## NCU10715 Oxysterol binding protein in Neurospora crassa [V5ILF2]

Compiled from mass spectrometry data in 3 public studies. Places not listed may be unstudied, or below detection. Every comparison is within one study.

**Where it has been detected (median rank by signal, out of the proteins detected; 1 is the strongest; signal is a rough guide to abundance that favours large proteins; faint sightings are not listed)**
cultured cells | no. 1200 of 3200 (2 studies, 1100 to 1300)
conidia | no. 1300 of 3600 (1 study)
mycelium | no. 1700 of 3600 (1 study)